40S ribosomal protein S19 (LOC101249905) in Solanum lycopersicum

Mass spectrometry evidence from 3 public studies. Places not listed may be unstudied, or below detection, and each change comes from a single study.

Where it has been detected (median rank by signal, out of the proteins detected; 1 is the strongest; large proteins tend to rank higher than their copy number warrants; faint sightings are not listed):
* stamen  rank 590 of 2100 (1 study)
* leaf  rank 600 of 2100 (1 study)

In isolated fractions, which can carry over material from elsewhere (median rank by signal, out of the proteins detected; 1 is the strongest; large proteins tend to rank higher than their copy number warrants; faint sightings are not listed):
* phloem exudate  rank 370 of 1900 (1 study)